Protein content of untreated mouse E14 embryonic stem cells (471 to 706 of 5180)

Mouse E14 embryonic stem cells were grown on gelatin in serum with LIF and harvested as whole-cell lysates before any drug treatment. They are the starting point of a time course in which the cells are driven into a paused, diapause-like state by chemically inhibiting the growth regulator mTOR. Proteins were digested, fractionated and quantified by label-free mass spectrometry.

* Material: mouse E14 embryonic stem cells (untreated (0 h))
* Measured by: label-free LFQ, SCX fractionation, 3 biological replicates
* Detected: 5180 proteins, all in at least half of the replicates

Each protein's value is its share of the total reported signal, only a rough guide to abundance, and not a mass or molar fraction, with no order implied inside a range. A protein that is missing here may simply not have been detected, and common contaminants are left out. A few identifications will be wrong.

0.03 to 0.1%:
Abcf1 (ATP-binding cassette sub-family F member 1) [Q6P542]; Acaa1a/Acaa1b (3-ketoacyl-CoA thiolase A, peroxisomal) [Q921H8]; Actr3 (Actin-related protein 3) [Q99JY9]; Aimp1 (Aminoacyl tRNA synthase complex-interacting multifunctional protein 1) [P31230]; Akr1a1 (Aldo-keto reductase family 1 member A1) [Q9JII6]; Aprt (Adenine phosphoribosyltransferase) [P08030]; Blmh (Bleomycin hydrolase) [Q8R016]; Bms1 (BMS1 homolog, ribosome assembly protein (Yeast)) [Q6PGF5]; Cbx3 (Chromobox protein homolog 3) [P23198]; Cbx5 (Chromobox protein homolog 5) [Q61686]; Ckap5 (Cytoskeleton-associated protein 5) [A2AGT5]; Cndp2 (Cytosolic non-specific dipeptidase) [Q9D1A2]; Copa (Coatomer subunit alpha) [Q8CIE6]; Dars1 (Aspartate--tRNA ligase, cytoplasmic) [Q922B2]; Ddx27 (Probable ATP-dependent RNA helicase DDX27) [Q921N6]; Dek (Protein DEK) [Q7TNV0]; Dhx15 (ATP-dependent RNA helicase DHX15) [O35286]; Dkc1 (H/ACA ribonucleoprotein complex subunit DKC1) [Q9ESX5]; Dpp3 (Dipeptidyl peptidase 3) [Q99KK7]; Drg1 (Developmentally-regulated GTP-binding protein 1) [P32233]; Eif2s1 (Eukaryotic translation initiation factor 2 subunit 1) [Q6ZWX6]; Gspt1 (Eukaryotic peptide chain release factor GTP-binding subunit ERF3A) [Q8R050]; Hadha (Trifunctional enzyme subunit alpha, mitochondrial) [Q8BMS1]; Hdlbp (Vigilin) [Q8VDJ3].
Hells (Lymphocyte-specific helicase) [Q60848]; Hmgcs1 (Hydroxymethylglutaryl-CoA synthase, cytoplasmic) [Q8JZK9]; Hnrnph1 (Heterogeneous nuclear ribonucleoprotein H) [O35737]; Hnrnpul2 (Heterogeneous nuclear ribonucleoprotein U-like protein 2) [Q00PI9]; Idh1 (Isocitrate dehydrogenase [NADP] cytoplasmic) [O88844]; Immt (MICOS complex subunit Mic60) [Q8CAQ8]; Lig1 (DNA ligase 1) [P37913]; Mapre1 (Microtubule-associated protein RP/EB family member 1) [Q61166]; Mdn1 (Midasin) [A2ANY6]; Mki67 (Proliferation marker protein Ki-67) [E9PVX6]; Mrto4 (mRNA turnover protein 4 homolog) [Q9D0I8]; Mthfd1l (Monofunctional C1-tetrahydrofolate synthase, mitochondrial) [Q3V3R1]; Nampt (Nicotinamide phosphoribosyltransferase) [Q99KQ4]; Nap1l4 (Nucleosome assembly protein 1-like 4) [Q78ZA7]; Ncapd2 (Condensin complex subunit 1) [Q8K2Z4]; Nme1 (Nucleoside diphosphate kinase A) [P15532]; Nmt1 (Glycylpeptide N-tetradecanoyltransferase 1) [O70310]; Nup93 (Nuclear pore complex protein Nup93) [Q8BJ71]; Nvl (Nuclear valosin-containing protein-like) [Q9DBY8]; Pdcd5 (Programmed cell death protein 5) [P56812]; Pdcd6ip (Programmed cell death 6-interacting protein) [Q9WU78]; Pds5a (Sister chromatid cohesion protein PDS5 homolog A) [Q6A026]; Pes1 (Pescadillo homolog) [Q9EQ61]; Pfas (Phosphoribosylformylglycinamidine synthase) [Q5SUR0].
Pfdn5 (Prefoldin subunit 5) [Q9WU28]; Pgd (6-phosphogluconate dehydrogenase, decarboxylating) [Q9DCD0]; Prrc2c (Protein PRRC2C) [Q3TLH4]; Psap (Prosaposin) [Q61207]; Psmb1 (Proteasome subunit beta type-1) [O09061]; Psmd12 (26S proteasome non-ATPase regulatory subunit 12) [Q9D8W5]; Psme3 (Proteasome activator complex subunit 3) [P61290]; Rab7a (Ras-related protein Rab-7a) [P51150]; Raly (RNA-binding protein Raly) [Q64012]; Rbm3 (RNA-binding protein 3) [O89086]; Rbmxl2 [Q9DAE2]; Rpa3 (Replication protein A 14 kDa subunit) [Q9CQ71]; Rpl36 (Large ribosomal subunit protein eL36) [P47964]; Rps20 (Small ribosomal subunit protein uS10) [P60867]; Rrp12 (RRP12-like protein) [Q6P5B0]; Sars1 (Serine--tRNA ligase, cytoplasmic) [P26638]; Set (Protein SET) [Q9EQU5]; Sf3a3 (Splicing factor 3A subunit 3) [Q9D554]; Slc25a3 (Solute carrier family 25 member 3) [Q8VEM8]; Slc3a2 (Amino acid transporter heavy chain SLC3A2) [P10852]; Smc3 (Structural maintenance of chromosomes protein 3) [Q9CW03]; Snd1 (Staphylococcal nuclease domain-containing protein 1) [Q78PY7]; Srrt (Serrate RNA effector molecule homolog) [Q99MR6]; Srsf1 (Serine/arginine-rich splicing factor 1) [Q6PDM2].
Srsf3 (Serine/arginine-rich splicing factor 3) [P84104]; Supt5h (Transcription elongation factor SPT5) [O55201]; Timm13 (Mitochondrial import inner membrane translocase subunit Tim13) [P62075]; Tmpo (Lamina-associated polypeptide 2, isoforms alpha/zeta) [Q61033]; Tomm22 (Mitochondrial import receptor subunit TOM22 homolog) [Q9CPQ3]; Tomm34 (Mitochondrial import receptor subunit TOM34) [Q9CYG7]; Tomm70 (Mitochondrial import receptor subunit TOM70) [Q9CZW5]; Top1 (DNA topoisomerase 1) [Q04750]; Txnrd1 (Thioredoxin reductase 1, cytoplasmic) [Q9JMH6]; U2surp (U2 snRNP-associated SURP motif-containing protein) [Q6NV83]; Ube2c (Ubiquitin-conjugating enzyme E2 C) [Q9D1C1]; Vapa (Vesicle-associated membrane protein-associated protein A) [Q9WV55]; Wars1 (Tryptophan--tRNA ligase, cytoplasmic) [P32921]; Wdr12 (Ribosome biogenesis protein WDR12) [Q9JJA4]; Ywhab (14-3-3 protein beta/alpha) [Q9CQV8].

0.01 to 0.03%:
Acadm (Medium-chain specific acyl-CoA dehydrogenase, mitochondrial) [P45952]; Acat2 (Acetyl-CoA acetyltransferase, cytosolic) [Q8CAY6]; Actl6a (Actin-like protein 6A) [Q9Z2N8]; Alyref (THO complex subunit 4) [O08583]; Anp32b (Acidic leucine-rich nuclear phosphoprotein 32 family member B) [Q9EST5]; Anp32e (Acidic leucine-rich nuclear phosphoprotein 32 family member E) [P97822]; Anxa6 (Annexin A6) [P14824]; Ap2b1 (AP-2 complex subunit beta) [Q9DBG3]; Apex1 (DNA repair nuclease/redox regulator APEX1) [P28352]; Ass1 (Argininosuccinate synthase) [P16460]; Atp5mf (ATP synthase F(0) complex subunit f, mitochondrial) [P56135].
Atxn10 (Ataxin-10) [P28658]; Atxn2l (Ataxin-2-like protein) [Q7TQH0]; Bzw1 (eIF5-mimic protein 2) [Q9CQC6]; Capza1 (F-actin-capping protein subunit alpha-1) [P47753]; Cars1 (Cysteine--tRNA ligase, cytoplasmic) [Q9ER72]; Cdk1 (Cyclin-dependent kinase 1) [P11440]; Cherp (Calcium homeostasis endoplasmic reticulum protein) [Q8CGZ0]; Cnot1 (CCR4-NOT transcription complex subunit 1) [Q6ZQ08]; Copg1 (Coatomer subunit gamma-1) [Q9QZE5]; Cops3 (COP9 signalosome complex subunit 3) [O88543]; Cops4 (COP9 signalosome complex subunit 4) [O88544].
Coro1c (Coronin-1C) [Q9WUM4]; Csnk2a1 (Casein kinase II subunit alpha) [Q60737]; Ctsd (Cathepsin D) [P18242]; Dbi (Acyl-CoA-binding protein) [P31786]; Ddx17 (Probable ATP-dependent RNA helicase DDX17) [Q501J6]; Ddx42 (ATP-dependent RNA helicase DDX42) [Q810A7]; Ddx6 (Probable ATP-dependent RNA helicase DDX6) [P54823]; Dhfr (Dihydrofolate reductase) [P00375]; Dlat (Dihydrolipoyllysine-residue acetyltransferase component of pyruvate dehydrogenase complex, mitochondrial) [Q8BMF4]; Dnmt1 (DNA (cytosine-5)-methyltransferase 1) [P13864]; Dnmt3b (DNA (cytosine-5)-methyltransferase 3B) [O88509].
Dnmt3l (DNA (cytosine-5)-methyltransferase 3-like) [Q9CWR8]; Eif3e (Eukaryotic translation initiation factor 3 subunit E) [P60229]; Eif3f (Eukaryotic translation initiation factor 3 subunit F) [Q9DCH4]; Eif3i (Eukaryotic translation initiation factor 3 subunit I) [Q9QZD9]; Eif3j2/Eif3j1 (Eukaryotic translation initiation factor 3 subunit J-B) [Q66JS6]; Eif3k (Eukaryotic translation initiation factor 3 subunit K) [Q9DBZ5]; Eif4b (Eukaryotic translation initiation factor 4B) [Q8BGD9]; Eif4g2 (Eukaryotic translation initiation factor 4 gamma 2) [Q62448]; Eif4h (Eukaryotic translation initiation factor 4H) [Q9WUK2]; Eif5b (Eukaryotic translation initiation factor 5B) [Q05D44]; Elac2 (Zinc phosphodiesterase ELAC protein 2) [Q80Y81].
Erp29 (Endoplasmic reticulum resident protein 29) [P57759]; Farsa (Phenylalanine--tRNA ligase alpha subunit) [Q8C0C7]; Fbl (rRNA 2'-O-methyltransferase fibrillarin) [P35550]; Fdps (Farnesyl pyrophosphate synthase) [Q920E5]; Fen1 (Flap endonuclease 1) [P39749]; Ftsj3 (pre-rRNA 2'-O-ribose RNA methyltransferase FTSJ3) [Q9DBE9]; Gar1 (H/ACA ribonucleoprotein complex subunit 1) [Q9CY66]; Get3 (ATPase GET3) [O54984]; Gpd2 (Glycerol-3-phosphate dehydrogenase, mitochondrial) [Q64521]; H2az2/H2az1 (Histone H2A.V) [Q3THW5]; Hars1 (Histidine--tRNA ligase, cytoplasmic) [Q61035].
Hmgb1 (High mobility group protein B1) [P63158]; Hnrnpll (Heterogeneous nuclear ribonucleoprotein L-like) [Q921F4]; Huwe1 (E3 ubiquitin-protein ligase HUWE1) [Q7TMY8]; Ilf2 (Interleukin enhancer-binding factor 2) [Q9CXY6]; Kif5b (Kinesin-1 heavy chain) [Q61768]; Lin28a (Protein lin-28 homolog A) [Q8K3Y3]; Lire1 (LINE-1 retrotransposable element ORF1 protein) [P11260]; Lonp1 (Lon protease homolog, mitochondrial) [Q8CGK3]; Lsm5 (U6 snRNA-associated Sm-like protein LSm5) [P62322]; Mapk1 (Mitogen-activated protein kinase 1) [P63085]; Mrpl12 (Large ribosomal subunit protein bL12m) [Q9DB15].
Mta2 (Metastasis-associated protein MTA2) [Q9R190]; Mtap (S-methyl-5'-thioadenosine phosphorylase) [Q9CQ65]; Mtrex (Exosome RNA helicase MTR4) [Q9CZU3]; Naa15 (N-alpha-acetyltransferase 15, NatA auxiliary subunit) [Q80UM3]; Nit2 (Omega-amidase NIT2) [Q9JHW2]; Nono (Non-POU domain-containing octamer-binding protein) [Q99K48]; Nsf (Vesicle-fusing ATPase) [P46460]; Nudt21 (Cleavage and polyadenylation specificity factor subunit 5) [Q9CQF3]; Nufip2 (FMR1-interacting protein NUFIP2) [Q5F2E7]; Nup153 (Nuclear pore complex protein Nup153) [E9Q3G8]; Nup98 (Nuclear pore complex protein Nup98-Nup96) [Q6PFD9].
Ogt (UDP-N-acetylglucosamine--peptide N-acetylglucosaminyltransferase 110 kDa subunit) [Q8CGY8]; Pak2 (Serine/threonine-protein kinase PAK 2) [Q8CIN4]; Pdha1 (Pyruvate dehydrogenase E1 component subunit alpha, somatic form, mitochondrial) [P35486]; Pdlim1 (PDZ and LIM domain protein 1) [O70400]; Pfdn2 (Prefoldin subunit 2) [O70591]; Pgm2l1 (Glucose 1,6-bisphosphate synthase) [Q8CAA7]; Pitrm1 (Presequence protease, mitochondrial) [Q8K411]; Plaa (Phospholipase A-2-activating protein) [P27612]; Plin3 (Perilipin-3) [Q9DBG5]; Pnp (Purine nucleoside phosphorylase) [P23492]; Ppm1g (Protein phosphatase 1G) [Q61074].
Ppp1r7 (Protein phosphatase 1 regulatory subunit 7) [Q3UM45]; Prep (Prolyl endopeptidase) [Q9QUR6]; Prpf4 (U4/U6 small nuclear ribonucleoprotein Prp4) [Q9DAW6]; Prune1 (Exopolyphosphatase PRUNE1) [Q8BIW1]; Psma1 (Proteasome subunit alpha type-1) [Q9R1P4]; Psma3 (Proteasome subunit alpha type-3) [O70435]; Psmd13 (26S proteasome non-ATPase regulatory subunit 13) [Q9WVJ2]; Psmd4 (26S proteasome non-ATPase regulatory subunit 4) [O35226]; Psmd8 (26S proteasome non-ATPase regulatory subunit 8) [Q9CX56]; Psmg1 (Proteasome assembly chaperone 1) [Q9JK23]; Pum3 (Pumilio homolog 3) [Q8BKS9].
Pycr2 (Pyrroline-5-carboxylate reductase 2) [Q922Q4]; Qdpr (Dihydropteridine reductase) [Q8BVI4]; Rad23b (UV excision repair protein RAD23 homolog B) [P54728]; Rae1 (mRNA export factor) [Q8C570]; Rap1b (Ras-related protein Rap-1b) [Q99JI6]; Rbbp4 (Histone-binding protein RBBP4) [Q60972]; Rbm39 (RNA-binding protein 39) [Q8VH51]; Rbm8a (RNA-binding protein 8A) [Q9CWZ3]; Rbpj (Recombining binding protein suppressor of hairless) [P31266]; Rpl34 (Large ribosomal subunit protein eL34) [Q9D1R9]; Rpl7l1 (Large ribosomal subunit protein uL30-like 1) [Q9D8M4].
Rrp1b (Ribosomal RNA processing protein 1 homolog B) [Q91YK2]; Rrs1 (Ribosome biogenesis regulatory protein homolog) [Q9CYH6]; RTRAF (RNA transcription, translation and transport factor protein) [Q9CQE8]; Sarnp (SAP domain-containing ribonucleoprotein) [Q9D1J3]; Sdha (Succinate dehydrogenase [ubiquinone] flavoprotein subunit, mitochondrial) [Q8K2B3]; Septin1 (Septin-1) [P42209]; Septin11 (Septin-11) [Q8C1B7]; Sf3b2 (Splicing factor 3B subunit 2) [Q3UJB0]; Sf3b4 (Splicing factor 3B subunit 4) [Q8QZY9]; Smc1a (Structural maintenance of chromosomes protein 1A) [Q9CU62]; Snrpd3 (Small nuclear ribonucleoprotein Sm D3) [P62320].
Snrpf (Small nuclear ribonucleoprotein F) [P62307]; Snx5 (Sorting nexin-5) [Q9D8U8]; Srsf6 (Serine/arginine-rich splicing factor 6) [Q3TWW8]; Srsf7 (Serine/arginine-rich splicing factor 7) [Q8BL97]; Stmn1 (Stathmin) [P54227]; Tcerg1 (Transcription elongation regulator 1) [Q8CGF7]; Tcof1 (Treacle protein) [O08784]; Tfrc (Transferrin receptor protein 1) [Q62351]; Thop1 (Thimet oligopeptidase) [Q8C1A5]; Tjp2 (Tight junction protein 2) [Q9Z0U1]; Tsr1 (Pre-rRNA-processing protein TSR1 homolog) [Q5SWD9].
Txndc17 (Thioredoxin domain-containing protein 17) [Q9CQM5]; Uba6 (Ubiquitin-like modifier-activating enzyme 6) [Q8C7R4]; Ube2i (SUMO-conjugating enzyme UBC9) [P63280]; Ubr4 (E3 ubiquitin-protein ligase UBR4) [A2AN08]; Ubtf (Nucleolar transcription factor 1) [P25976]; Uchl3/Uchl4 (Ubiquitin carboxyl-terminal hydrolase isozyme L3) [Q9JKB1]; Upp1 (Uridine phosphorylase 1) [P52624]; Uqcrc1 (Cytochrome b-c1 complex subunit 1, mitochondrial) [Q9CZ13]; Usp39 (Ubiquitin carboxyl-terminal hydrolase 39) [Q3TIX9]; Usp9x (Ubiquitin carboxyl-terminal hydrolase 9X) [P70398]; Utp14a (U3 small nucleolar RNA-associated protein 14 homolog A) [Q640M1].
Vdac3 (Non-selective voltage-gated ion channel VDAC3) [Q60931]; Wdr1 (WD repeat-containing protein 1) [O88342]; Wdr3 (WD repeat-containing protein 3) [Q8BHB4]; Wdr36 (WD repeat domain 36) [Q3TAQ9]; Znf638 (Zinc finger protein 638) [Q61464]; Znrd2 (Protein ZNRD2) [P56873].